== Homo sapiens cDNA FLJ37836 fis, clone BRSSN2010587, weakly similar to Homo sapiens MDN1, midasin homolog (yeast) (MDN1), mRNA (B3KT81) ==

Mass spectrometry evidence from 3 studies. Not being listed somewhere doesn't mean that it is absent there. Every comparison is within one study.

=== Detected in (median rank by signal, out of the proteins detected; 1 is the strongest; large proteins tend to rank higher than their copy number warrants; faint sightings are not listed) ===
- HMC3 cells	#5000 of 8200 (1 study)

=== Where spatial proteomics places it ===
- mitochondrion	HEK293 cells

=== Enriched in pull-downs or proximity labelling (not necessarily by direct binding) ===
- DHX15 pull-down vs control IgG, in immunoprecipitates from cultured human cells carrying a control Renilla sgRNA: 8.7x (n=3)